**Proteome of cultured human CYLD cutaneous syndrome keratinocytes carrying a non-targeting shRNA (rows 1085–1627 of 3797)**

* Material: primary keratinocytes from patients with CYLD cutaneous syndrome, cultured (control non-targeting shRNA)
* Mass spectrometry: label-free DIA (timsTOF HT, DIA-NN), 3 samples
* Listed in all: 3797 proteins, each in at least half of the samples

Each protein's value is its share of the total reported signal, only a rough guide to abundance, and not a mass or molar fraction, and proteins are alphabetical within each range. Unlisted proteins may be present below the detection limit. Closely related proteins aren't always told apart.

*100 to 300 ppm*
* ABCF1, ATP-binding cassette sub-family F member 1
* ACSL1, Long-chain-fatty-acid--CoA ligase 1
* ARHGEF18, Rho guanine nucleotide exchange factor 18
* ATP6V1H, V-type proton ATPase subunit H
* BAIAP2L1, BAR/IMD domain-containing adapter protein 2-like 1
* CBX3, Chromobox protein homolog 3
* CCAR1, Cell division cycle and apoptosis regulator protein 1
* CPPED1, Serine/threonine-protein phosphatase CPPED1
* CSPG4, Chondroitin sulfate proteoglycan 4
* DBT, Lipoamide acyltransferase component of branched-chain alpha-keto acid dehydrogenase complex, mitochondrial
* DKC1, H/ACA ribonucleoprotein complex subunit DKC1
* DLAT, Dihydrolipoyllysine-residue acetyltransferase component of pyruvate dehydrogenase complex, mitochondrial
* DNAJC3, DnaJ homolog subfamily C member 3
* EIF4G2, Eukaryotic translation initiation factor 4 gamma 2
* EPDR1, Mammalian ependymin-related protein 1
* G3BP2, Ras GTPase-activating protein-binding protein 2
* GBA1, Lysosomal acid glucosylceramidase
* GCN1, Stalled ribosome sensor GCN1
* GMPPB, Mannose-1-phosphate guanylyltransferase catalytic subunit beta
* GTF2I, General transcription factor II-I
* HMGCS1, Hydroxymethylglutaryl-CoA synthase, cytoplasmic
* IDH3B, Isocitrate dehydrogenase [NAD] subunit beta, mitochondrial
* JPT2, Jupiter microtubule associated homolog 2
* LAMP1, Lysosome-associated membrane glycoprotein 1
* LUZP1, Leucine zipper protein 1
* MLEC, Malectin
* MRPS12, Small ribosomal subunit protein uS12m
* MYDGF, Myeloid-derived growth factor
* NCLN, BOS complex subunit NCLN
* NDUFS3, NADH dehydrogenase [ubiquinone] iron-sulfur protein 3, mitochondrial
* NEDD8, Ubiquitin-like protein NEDD8
* NMT1, Glycylpeptide N-tetradecanoyltransferase 1
* NOMO1, BOS complex subunit NOMO1
* NUDT5, ADP-sugar pyrophosphatase
* PACSIN2, Protein kinase C and casein kinase substrate in neurons protein 2
* PAFAH1B2, Platelet-activating factor acetylhydrolase IB subunit alpha2
* PLOD2, Procollagen-lysine,2-oxoglutarate 5-dioxygenase 2
* PLPBP, Pyridoxal phosphate homeostasis protein
* POR, NADPH--cytochrome P450 reductase
* PPP2R2A, Serine/threonine-protein phosphatase 2A 55 kDa regulatory subunit B alpha isoform
* PRKAR2A, cAMP-dependent protein kinase type II-alpha regulatory subunit
* PRMT5, Protein arginine N-methyltransferase 5
* PRPF19, Pre-mRNA-processing factor 19
* PRPF6, Pre-mRNA-processing factor 6
* PURB, Transcriptional regulator protein Pur-beta
* RABAC1, Prenylated Rab acceptor protein 1
* RALA, Ras-related protein Ral-A
* RBBP7, Histone-binding protein RBBP7
* RBM8A, RNA-binding protein 8A
* RER1, Protein RER1
* RSU1, Ras suppressor protein 1
* SCAMP2, Secretory carrier-associated membrane protein 2
* SEC11A, Signal peptidase complex catalytic subunit SEC11A
* SEC13, Protein SEC13 homolog
* SEPTIN8, Septin-8
* SLC25A13, Electrogenic aspartate/glutamate antiporter SLC25A13, mitochondrial
* SMC3, Structural maintenance of chromosomes protein 3
* SPARC, SPARC
* STRAP, Serine-threonine kinase receptor-associated protein
* STT3B, Dolichyl-diphosphooligosaccharide--protein glycosyltransferase subunit STT3B
* TMPO, Lamina-associated polypeptide 2, isoforms beta/gamma
* YTHDF3, YTH domain-containing family protein 3

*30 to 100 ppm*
* AACS, Acetoacetyl-CoA synthetase
* AAK1, AP2-associated protein kinase 1
* AASDHPPT, L-aminoadipate-semialdehyde dehydrogenase-phosphopantetheinyl transferase
* ABCD3, ATP-binding cassette sub-family D member 3
* ABRAXAS2, BRISC complex subunit Abraxas 2
* ACAD9, Complex I assembly factor ACAD9, mitochondrial
* ACAT1, Acetyl-CoA acetyltransferase, mitochondrial
* ACIN1, Apoptotic chromatin condensation inducer in the nucleus
* ACOX3, Peroxisomal acyl-coenzyme A oxidase 3
* ACSF2, Medium-chain acyl-CoA ligase ACSF2, mitochondrial
* ACSL4, Long-chain-fatty-acid--CoA ligase 4
* ACSS2, Acetyl-coenzyme A synthetase, cytoplasmic
* ADAR, Double-stranded RNA-specific adenosine deaminase
* ADD1, Alpha-adducin
* ADD3, Gamma-adducin
* ADK, Adenosine kinase
* ADSS2, Adenylosuccinate synthetase isozyme 2
* AFDN, Afadin
* AGPS, Alkyldihydroxyacetonephosphate synthase, peroxisomal
* AHCYL1, S-adenosylhomocysteine hydrolase-like protein 1
* ANKLE2, Ankyrin repeat and LEM domain-containing protein 2
* ANKRD13A, Ankyrin repeat domain-containing protein 13A
* ANXA11, Annexin A11
* ANXA7, Annexin A7
* AP1G1, AP-1 complex subunit gamma-1
* AP1M1, AP-1 complex subunit mu-1
* AP2A2, AP-2 complex subunit alpha-2
* AP3B1, AP-3 complex subunit beta-1
* AP3S1, AP-3 complex subunit sigma-1
* APOL2, Apolipoprotein L2
* APPL1, DCC-interacting protein 13-alpha
* ARF6, ADP-ribosylation factor 6
* ARFGAP1, ADP-ribosylation factor GTPase-activating protein 1
* ARFGAP2, ADP-ribosylation factor GTPase-activating protein 2
* ARFGAP3, ADP-ribosylation factor GTPase-activating protein 3
* ARFGEF1, Brefeldin A-inhibited guanine nucleotide-exchange protein 1
* ARL6IP1, ADP-ribosylation factor-like protein 6-interacting protein 1
* ASS1, Argininosuccinate synthase
* ATL2, Atlastin-2
* ATP13A1, Endoplasmic reticulum transmembrane helix translocase
* ATP1B3, Sodium/potassium-transporting ATPase subunit beta-3
* ATP5F1D, ATP synthase F(1) complex subunit delta, mitochondrial
* ATP5ME, ATP synthase F(0) complex subunit e, mitochondrial
* ATP5MG, ATP synthase F(0) complex subunit g, mitochondrial
* ATP5PD, ATP synthase peripheral stalk subunit d, mitochondrial
* ATP6V0A1, V-type proton ATPase 116 kDa subunit a 1
* ATP6V1C1, V-type proton ATPase subunit C 1
* ATXN2L, Ataxin-2-like protein
* BAX, Apoptosis regulator BAX
* BCKDHA, 2-oxoisovalerate dehydrogenase subunit alpha, mitochondrial
* BCR, Breakpoint cluster region protein
* BPGM, Bisphosphoglycerate mutase
* BPNT1, 3'(2'),5'-bisphosphate nucleotidase 1
* BTF3L4, Transcription factor BTF3 homolog 4
* BZW1, eIF5-mimic protein 2
* BZW2, eIF5-mimic protein 1
* C1QBP, Complement component 1 Q subcomponent-binding protein, mitochondrial
* CAB39, Calcium-binding protein 39
* CAMK2D, Calcium/calmodulin-dependent protein kinase type II subunit delta
* CASP1, Caspase-1
* CBX1, Chromobox protein homolog 1
* CC2D1A, Coiled-coil and C2 domain-containing protein 1A
* CCAR2, Cell cycle and apoptosis regulator protein 2
* CCDC43, Coiled-coil domain-containing protein 43
* CCDC50, Coiled-coil domain-containing protein 50
* CD2AP, CD2-associated protein
* CD44, CD44 antigen
* CDC23, Cell division cycle protein 23 homolog
* CDH1, Cadherin-1
* CERS2, Ceramide synthase 2
* CES2, Cocaine esterase
* CHD4, Chromodomain-helicase-DNA-binding protein 4
* CHMP1A, Charged multivesicular body protein 1a
* CHMP1B, Charged multivesicular body protein 1b
* CHMP2A, Charged multivesicular body protein 2a
* CHTOP, Chromatin target of PRMT1 protein
* CKAP5, Cytoskeleton-associated protein 5
* COASY, Bifunctional coenzyme A synthase
* COL4A2, Collagen alpha-2(IV) chain
* COL6A1, Collagen alpha-1(VI) chain
* COPE, Coatomer subunit epsilon
* COPS2, COP9 signalosome complex subunit 2
* COPS3, COP9 signalosome complex subunit 3
* COPS4, COP9 signalosome complex subunit 4
* CPOX, Oxygen-dependent coproporphyrinogen-III oxidase, mitochondrial
* CPSF7, Cleavage and polyadenylation specificity factor subunit 7
* CPT2, Carnitine O-palmitoyltransferase 2, mitochondrial
* CRK, Adapter molecule crk
* CRYBG1, Beta/gamma crystallin domain-containing protein 1
* CSNK2A2, Casein kinase II subunit alpha'
* CSTF1, Cleavage stimulation factor subunit 1
* CTPS1, CTP synthase 1
* CUL4B, Cullin-4B
* CYB5R1, NADH-cytochrome b5 reductase 1
* CYC1, Cytochrome c1, heme protein, mitochondrial
* CYP51A1, Lanosterol 14-alpha demethylase
* CYRIB, CYFIP-related Rac1 interactor B
* DAPK3, Death-associated protein kinase 3
* DCXR, L-xylulose reductase
* DDAH2, Putative hydrolase DDAH2
* DDB1, DNA damage-binding protein 1
* DDX19A, ATP-dependent RNA helicase DDX19A
* DDX21, Nucleolar RNA helicase 2
* DDX23, Probable ATP-dependent RNA helicase DDX23
* DDX24, ATP-dependent RNA helicase DDX24
* DDX42, ATP-dependent RNA helicase DDX42
* DDX54, ATP-dependent RNA helicase DDX54
* DDX6, Probable ATP-dependent RNA helicase DDX6
* DEK, Protein DEK
* DGKA, Diacylglycerol kinase alpha
* DHRS7, Dehydrogenase/reductase SDR family member 7
* DLG1, Disks large homolog 1
* DNAJA1, DnaJ homolog subfamily A member 1
* DNAJB11, DnaJ homolog subfamily B member 11
* DNAJB2, DnaJ homolog subfamily B member 2
* DNAJB6, DnaJ homolog subfamily B member 6
* DNAJC8, DnaJ homolog subfamily C member 8
* DNM1L, Dynamin-1-like protein
* DPP9, Dipeptidyl peptidase 9
* DYNC1LI1, Cytoplasmic dynein 1 light intermediate chain 1
* EDC4, Enhancer of mRNA-decapping protein 4
* EEA1, Early endosome antigen 1
* EFEMP1, EGF-containing fibulin-like extracellular matrix protein 1
* EHD4, EH domain-containing protein 4
* EIF2B3, Translation initiation factor eIF2B subunit gamma
* EIF2B5, Translation initiation factor eIF2B subunit epsilon
* EIF3K, Eukaryotic translation initiation factor 3 subunit K
* EIF5B, Eukaryotic translation initiation factor 5B
* ELMOD2, ELMO domain-containing protein 2
* EMC2, ER membrane protein complex subunit 2
* EOGT, EGF domain-specific O-linked N-acetylglucosamine transferase
* EPHA2, Ephrin type-A receptor 2
* ERBIN, Erbin
* ERO1A, ERO1-like protein alpha
* ESRP1, Epithelial splicing regulatory protein 1
* ESYT2, Extended synaptotagmin-2
* ETFA, Electron transfer flavoprotein subunit alpha, mitochondrial
* FAH, Fumarylacetoacetase
* FBLL1, RNA 2'-O-methyltransferase FBLL1
* FDXR, NADPH:adrenodoxin oxidoreductase, mitochondrial
* FKBP8, Peptidyl-prolyl cis-trans isomerase FKBP8
* FLII, Protein flightless-1 homolog
* FLOT1, Flotillin-1
* FLOT2, Flotillin-2
* FUBP3, Far upstream element-binding protein 3
* GBF1, Golgi-specific brefeldin A-resistance guanine nucleotide exchange factor 1
* GCLC, Glutamate--cysteine ligase catalytic subunit
* GFM1, Elongation factor G, mitochondrial
* GFPT1, Glutamine--fructose-6-phosphate aminotransferase [isomerizing] 1
* GGCT, Gamma-glutamylcyclotransferase
* GMDS, GDP-mannose 4,6 dehydratase
* GMPPA, Mannose-1-phosphate guanylyltransferase regulatory subunit alpha
* GMPR2, GMP reductase 2
* GNA11, Guanine nucleotide-binding protein subunit alpha-11
* GNAS, Guanine nucleotide-binding protein G(s) subunit alpha isoforms short
* GNB4, Guanine nucleotide-binding protein subunit beta-4
* GNL1, Guanine nucleotide-binding protein-like 1
* GOPC, Golgi-associated PDZ and coiled-coil motif-containing protein
* GPAA1, GPI-anchor transamidase component GPAA1
* GPD2, Glycerol-3-phosphate dehydrogenase, mitochondrial
* GPS1, COP9 signalosome complex subunit 1
* GPX1, Glutathione peroxidase 1
* GRB2, Growth factor receptor-bound protein 2
* GRSF1, G-rich sequence factor 1
* GSK3B, Glycogen synthase kinase-3 beta
* GSR, Glutathione reductase, mitochondrial
* GSTK1, Glutathione S-transferase kappa 1
* GTPBP4, GTP-binding protein 4
* H1-10, Histone H1.10
* HACD2, Very-long-chain (3R)-3-hydroxyacyl-CoA dehydratase 2
* HACD3, Very-long-chain (3R)-3-hydroxyacyl-CoA dehydratase 3
* HDAC2, Histone deacetylase 2
* HDGF, Hepatoma-derived growth factor
* HEBP1, Heme-binding protein 1
* HEXB, Beta-hexosaminidase subunit beta
* HGS, Hepatocyte growth factor-regulated tyrosine kinase substrate
* HIP1R, Huntingtin-interacting protein 1-related protein
* HM13, Signal peptide peptidase
* HNRNPDL, Heterogeneous nuclear ribonucleoprotein D-like
* HNRNPH2, Heterogeneous nuclear ribonucleoprotein H2
* HOMER3, Homer protein homolog 3
* HUWE1, E3 ubiquitin-protein ligase HUWE1
* IARS2, Isoleucine--tRNA ligase, mitochondrial
* ICAM1, Intercellular adhesion molecule 1
* IMPA1, Inositol monophosphatase 1
* INF2, Inverted formin-2
* IPO5, Importin-5
* IPO7, Importin-7
* IPO9, Importin-9
* IQCA1, Dynein regulatory complex protein 11
* IRF6, Interferon regulatory factor 6
* IRS1, Insulin receptor substrate 1
* IST1, IST1 homolog
* ISYNA1, Inositol-3-phosphate synthase 1
* ITGA2, Integrin alpha-2
* ITPA, Inosine triphosphate pyrophosphatase
* KGD4, Alpha-ketoglutarate dehydrogenase component 4
* KPNA6, Importin subunit alpha-7
* KRAS, GTPase KRas
* LAD1, Ladinin-1
* LAMTOR4, Ragulator complex protein LAMTOR4
* LDLR, Low-density lipoprotein receptor
* LIN7C, Protein lin-7 homolog C
* LMCD1, LIM and cysteine-rich domains protein 1
* LMO7, LIM domain only protein 7
* LPCAT2, Lysophosphatidylcholine acyltransferase 2
* LRRFIP1, Leucine-rich repeat flightless-interacting protein 1
* LSM14A, Protein LSM14 homolog A
* LUC7L2, Putative RNA-binding protein Luc7-like 2
* MACROH2A2, Core histone macro-H2A.2
* MANF, Mesencephalic astrocyte-derived neurotrophic factor
* MAP2K2, Dual specificity mitogen-activated protein kinase kinase 2
* MAP7, Ensconsin
* MAPK14, Mitogen-activated protein kinase 14
* MAPK3, Mitogen-activated protein kinase 3
* MAPRE1, Microtubule-associated protein RP/EB family member 1
* MBOAT7, Membrane-bound acylglycerophosphatidylinositol O-acyltransferase MBOAT7
* MCCC2, Methylcrotonoyl-CoA carboxylase beta chain, mitochondrial
* MCM5, DNA replication licensing factor MCM5
* MCM6, DNA replication licensing factor MCM6
* MCM7, DNA replication licensing factor MCM7
* ME2, NAD-dependent malic enzyme, mitochondrial
* MEAK7, MTOR-associated protein MEAK7
* MEMO1, Protein MEMO1
* MGST3, Glutathione S-transferase 3, mitochondrial
* MMAB, Corrinoid adenosyltransferase MMAB
* MME, Neprilysin
* MMP14, Matrix metalloproteinase-14
* MPST, 3-mercaptopyruvate sulfurtransferase
* MRI1, Methylthioribose-1-phosphate isomerase
* MRPL13, Large ribosomal subunit protein uL13m
* MRPL19, Large ribosomal subunit protein bL19m
* MRPL2, Large ribosomal subunit protein uL2m
* MRPL22, Large ribosomal subunit protein uL22m
* MRPL38, Large ribosomal subunit protein mL38
* MRPL45, Large ribosomal subunit protein mL45
* MRPS14, Small ribosomal subunit protein uS14m
* MRPS2, Small ribosomal subunit protein uS2m
* MRPS22, Small ribosomal subunit protein mS22
* MRPS26, Small ribosomal subunit protein mS26
* MTOR, Serine/threonine-protein kinase mTOR
* MYH11, Myosin-11
* MYH14, Myosin-14
* MYO18A, Unconventional myosin-XVIIIa
* MYO1D, Unconventional myosin-Id
* MYO1E, Unconventional myosin-Ie
* NAA15, N-alpha-acetyltransferase 15, NatA auxiliary subunit
* NAA50, N-alpha-acetyltransferase 50
* NAMPT, Nicotinamide phosphoribosyltransferase
* NAPA, Alpha-soluble NSF attachment protein
* NAPRT, Nicotinate phosphoribosyltransferase
* NDUFA10, NADH dehydrogenase [ubiquinone] 1 alpha subcomplex subunit 10, mitochondrial
* NDUFA12, NADH dehydrogenase [ubiquinone] 1 alpha subcomplex subunit 12
* NDUFA6, NADH dehydrogenase [ubiquinone] 1 alpha subcomplex subunit 6
* NDUFA7, NADH dehydrogenase [ubiquinone] 1 alpha subcomplex subunit 7
* NDUFA9, NADH dehydrogenase [ubiquinone] 1 alpha subcomplex subunit 9, mitochondrial
* NDUFB6, NADH dehydrogenase [ubiquinone] 1 beta subcomplex subunit 6
* NDUFS5, NADH dehydrogenase [ubiquinone] iron-sulfur protein 5
* NDUFS7, NADH dehydrogenase [ubiquinone] iron-sulfur protein 7, mitochondrial
* NIBAN2, Protein Niban 2
* NIT1, Deaminated glutathione amidase
* NOP2, 28S rRNA (cytosine(4447)-C(5))-methyltransferase
* NOP58, Nucleolar protein 58
* NPLOC4, Nuclear protein localization protein 4 homolog
* NSDHL, Sterol-4-alpha-carboxylate 3-dehydrogenase, decarboxylating
* NSF, Vesicle-fusing ATPase
* NT5DC1, 5'-nucleotidase domain-containing protein 1
* NT5DC3, 5'-nucleotidase domain-containing protein 3
* NUCB1, Nucleobindin-1
* NUFIP2, FMR1-interacting protein NUFIP2
* NUP98, Nuclear pore complex protein Nup98-Nup96
* OSBP, Oxysterol-binding protein 1
* P3H1, Prolyl 3-hydroxylase 1
* PABPN1/BCL2L2, Polyadenylate-binding protein 2
* PALMD, Palmdelphin
* PARVA, Alpha-parvin
* PBXIP1, Pre-B-cell leukemia transcription factor-interacting protein 1
* PC, Pyruvate carboxylase, mitochondrial
* PCK2, Phosphoenolpyruvate carboxykinase [GTP], mitochondrial
* PCYOX1, Prenylcysteine oxidase 1
* PCYT1A, Choline-phosphate cytidylyltransferase A
* PDAP1, 28 kDa heat- and acid-stable phosphoprotein
* PDCD10, Programmed cell death protein 10
* PDCD6, Programmed cell death protein 6
* PDPR, Pyruvate dehydrogenase phosphatase regulatory subunit, mitochondrial
* PES1, Pescadillo homolog
* PEX16, Peroxisomal membrane protein PEX16
* PFKM, ATP-dependent 6-phosphofructokinase, muscle type
* PFN2, Profilin-2
* PGAM5, Serine/threonine-protein phosphatase PGAM5, mitochondrial
* PGM2, Phosphopentomutase
* PHPT1, 14 kDa phosphohistidine phosphatase
* PICALM, Phosphatidylinositol-binding clathrin assembly protein
* PITRM1, Presequence protease, mitochondrial
* PKN1, Serine/threonine-protein kinase N1
* PLCB3, 1-phosphatidylinositol 4,5-bisphosphate phosphodiesterase beta-3
* PLCD1, 1-phosphatidylinositol 4,5-bisphosphate phosphodiesterase delta-1
* PLCH2, 1-phosphatidylinositol 4,5-bisphosphate phosphodiesterase eta-2
* PLD3, 5'-3' exonuclease PLD3
* PLGRKT, Plasminogen receptor (KT)
* PLOD3, Multifunctional procollagen lysine hydroxylase and glycosyltransferase LH3
* PMPCA, Mitochondrial-processing peptidase subunit alpha
* PNPT1, Polyribonucleotide nucleotidyltransferase 1, mitochondrial
* POLDIP2, Polymerase delta-interacting protein 2
* POSTN, Periostin
* PPA2, Inorganic pyrophosphatase 2, mitochondrial
* PPCS, Phosphopantothenate--cysteine ligase
* PPM1G, Protein phosphatase 1G
* PPP1CA, Serine/threonine-protein phosphatase PP1-alpha catalytic subunit
* PPP2CB, Serine/threonine-protein phosphatase 2A catalytic subunit beta isoform
* PPP5C, Serine/threonine-protein phosphatase 5
* PPP6R2, Serine/threonine-protein phosphatase 6 regulatory subunit 2
* PQBP1, Polyglutamine-binding protein 1
* PREP, Prolyl endopeptidase
* PRKAA1, 5'-AMP-activated protein kinase catalytic subunit alpha-1
* PRKRA, Interferon-inducible double-stranded RNA-dependent protein kinase activator A
* PRPF3, U4/U6 small nuclear ribonucleoprotein Prp3
* PRPF40A, Pre-mRNA-processing factor 40 homolog A
* PRPF8, Pre-mRNA-processing-splicing factor 8
* PRPS2, Ribose-phosphate pyrophosphokinase 2
* PRPSAP1, Phosphoribosyl pyrophosphate synthase-associated protein 1
* PRRC2C, Protein PRRC2C
* PRSS12, Neurotrypsin
* PSMB2, Proteasome subunit beta type-2
* PSMB3, Proteasome subunit beta type-3
* PSMB7, Proteasome subunit beta type-7
* PSMD10, 26S proteasome non-ATPase regulatory subunit 10
* PSMD13, 26S proteasome non-ATPase regulatory subunit 13
* PSMD14, 26S proteasome non-ATPase regulatory subunit 14
* PSMD8, 26S proteasome non-ATPase regulatory subunit 8
* PSMD9, 26S proteasome non-ATPase regulatory subunit 9
* PTBP3, Polypyrimidine tract-binding protein 3
* PTGFRN, Prostaglandin F2 receptor negative regulator
* PTGR1, Prostaglandin reductase 1
* PTMA, Prothymosin alpha
* PTPA, Serine/threonine-protein phosphatase 2A activator
* PUM1, Pumilio homolog 1
* PURA, Transcriptional activator protein Pur-alpha
* RAB13, Ras-related protein Rab-13
* RAB2A, Ras-related protein Rab-2A
* RAB35, Ras-related protein Rab-35
* RAB8A, Ras-related protein Rab-8A
* RAD50, DNA repair protein RAD50
* RANGAP1, Ran GTPase-activating protein 1
* RBM4, RNA-binding protein 4
* RBP1, Retinol-binding protein 1
* RCC1, Regulator of chromosome condensation
* RCN2, Reticulocalbin-2
* RDH11, Retinol dehydrogenase 11
* RECQL, ATP-dependent DNA helicase Q1
* RELA, Transcription factor p65
* RHOA, Transforming protein RhoA
* RHOG, Rho-related GTP-binding protein RhoG
* RHOT2, Mitochondrial Rho GTPase 2
* RNPS1, RNA-binding protein with serine-rich domain 1
* RO60, RNA-binding protein RO60
* ROCK1, Rho-associated protein kinase 1
* RPA1, Replication protein A 70 kDa DNA-binding subunit
* RPLP2, Large ribosomal subunit protein P2
* RRAGA, Ras-related GTP-binding protein A
* RRAS2, Ras-related protein R-Ras2
* RRP12, RRP12-like protein
* S100A2, Protein S100-A2
* SACM1L, Phosphatidylinositol-3-phosphatase SAC1
* SAE1, SUMO-activating enzyme subunit 1
* SARG, Specifically androgen-regulated gene protein
* SART3, Spliceosome associated factor 3, U4/U6 recycling protein
* SCARB2, Lysosome membrane protein 2
* SCP2, Sterol carrier protein 2
* SDHB, Succinate dehydrogenase [ubiquinone] iron-sulfur subunit, mitochondrial
* SEC14L2, SEC14-like protein 2
* SEC16A, Protein transport protein Sec16A
* SEC24C, Protein transport protein Sec24C
* SEC62, Translocation protein SEC62
* SEL1L, Protein sel-1 homolog 1
* SERPINB6, Serpin B6
* SF3A1, Splicing factor 3A subunit 1
* SF3A2, Splicing factor 3A subunit 2
* SF3A3, Splicing factor 3A subunit 3
* SF3B2, Splicing factor 3B subunit 2
* SGPP1, Sphingosine-1-phosphate phosphatase 1
* SH3BGRL3, SH3 domain-binding glutamic acid-rich-like protein 3
* SH3GLB1, Endophilin-B1
* SIRPA, Tyrosine-protein phosphatase non-receptor type substrate 1
* SLC16A1, Monocarboxylate transporter 1
* SLC25A20, Mitochondrial carnitine/acylcarnitine carrier protein
* SLC25A4, ADP/ATP translocase 1
* SLC2A1, Solute carrier family 2, facilitated glucose transporter member 1
* SLC35B2, Adenosine 3'-phospho 5'-phosphosulfate transporter 1
* SLC39A7, Zinc transporter SLC39A7
* SLK, STE20-like serine/threonine-protein kinase
* SLTM, SAFB-like transcription modulator
* SMAP, Small acidic protein
* SMARCA5, SWI/SNF-related matrix-associated actin-dependent regulator of chromatin subfamily A member 5
* SNCA, Alpha-synuclein
* SNRPA, U1 small nuclear ribonucleoprotein A
* SNRPB/SNRPN, Small nuclear ribonucleoprotein-associated proteins B and B'
* SNRPE, Small nuclear ribonucleoprotein E
* SNRPG, Small nuclear ribonucleoprotein G
* SNW1, SNW domain-containing protein 1
* SNX12, Sorting nexin-12
* SNX5, Sorting nexin-5
* SON, Protein SON
* SORD, Sorbitol dehydrogenase
* SPCS3, Signal peptidase complex subunit 3
* SPECC1, Cytospin-B
* SPTLC1, Serine palmitoyltransferase 1
* SQSTM1, Sequestosome-1
* SRP54, Signal recognition particle subunit SRP54
* SRRT, Serrate RNA effector molecule homolog
* SRSF5, Serine/arginine-rich splicing factor 5
* SSR3, Translocon-associated protein subunit gamma
* SSRP1, FACT complex subunit SSRP1
* STAT1, Signal transducer and activator of transcription 1-alpha/beta
* STK10, Serine/threonine-protein kinase 10
* STOML2, Stomatin-like protein 2, mitochondrial
* STUB1, E3 ubiquitin-protein ligase CHIP
* STX4, Syntaxin-4
* STXBP1, Syntaxin-binding protein 1
* SUCLA2, Succinate--CoA ligase [ADP-forming] subunit beta, mitochondrial
* SUMF2, Inactive C-alpha-formylglycine-generating enzyme 2
* SUPT16H, FACT complex subunit SPT16
* SWAP70, Switch-associated protein 70
* TACSTD2, Tumor-associated calcium signal transducer 2
* TANC1, Protein TANC1
* TAP1, Antigen peptide transporter 1
* TCERG1, Transcription elongation regulator 1
* TFAM, Transcription factor A, mitochondrial
* THY1, Thy-1 membrane glycoprotein
* TIAL1, Nucleolysin TIAR
* TMED5, Transmembrane emp24 domain-containing protein 5
* TMED7, Transmembrane emp24 domain-containing protein 7
* TMEM237, Transmembrane protein 237
* TMEM33, Transmembrane protein 33
* TMOD3, Tropomodulin-3
* TMX3, Protein disulfide-isomerase TMX3
* TNPO1, Transportin-1
* TNS1, Tensin-1
* TOMM70, Mitochondrial import receptor subunit TOM70
* TOP1, DNA topoisomerase 1
* TPD52L2, Tumor protein D54
* TPR, Nucleoprotein TPR
* TRA2A, Transformer-2 protein homolog alpha
* TRAFD1, TRAF-type zinc finger domain-containing protein 1
* TRIM25, E3 ubiquitin/ISG15 ligase TRIM25
* TRIP10, Cdc42-interacting protein 4
* TSG101, Tumor susceptibility gene 101 protein
* TSN, Translin
* TST, Thiosulfate sulfurtransferase
* TUBG1, Tubulin gamma-1 chain
* TWF2, Twinfilin-2
* TXLNA, Alpha-taxilin
* TXNRD1, Thioredoxin reductase 1, cytoplasmic
* TXNRD2, Thioredoxin reductase 2, mitochondrial
* UBA2, SUMO-activating enzyme subunit 2
* UBA3, NEDD8-activating enzyme E1 catalytic subunit
* UBAP2L, Ubiquitin-associated protein 2-like
* UBE2H, Ubiquitin-conjugating enzyme E2 H
* UBE2K, Ubiquitin-conjugating enzyme E2 K
* UBE2Z, Ubiquitin-conjugating enzyme E2 Z
* UBTF, Nucleolar transcription factor 1
* UQCRQ, Cytochrome b-c1 complex subunit 8
* USO1, General vesicular transport factor p115
* USP47, Ubiquitin carboxyl-terminal hydrolase 47
* USP7, Ubiquitin carboxyl-terminal hydrolase 7
* VAV2, Guanine nucleotide exchange factor VAV2
* VPS29, Vacuolar protein sorting-associated protein 29
* WASHC4, WASH complex subunit 4
* WBP2, WW domain-binding protein 2
* WDR82, WD repeat-containing protein 82
* XPNPEP1, Xaa-Pro aminopeptidase 1
* XRN2, 5'-3' exoribonuclease 2
* YBX3, Y-box-binding protein 3
* YIF1A, Protein YIF1A
* YTHDC1, YTH domain-containing protein 1
* ZC3HAV1, Zinc finger CCCH-type antiviral protein 1
* ZFP36L1, mRNA decay activator protein ZFP36L1
* ZMPSTE24, CAAX prenyl protease 1 homolog
* ZNF185, Zinc finger protein 185
* ZNF326, DBIRD complex subunit ZNF326
* ZNF638, Zinc finger protein 638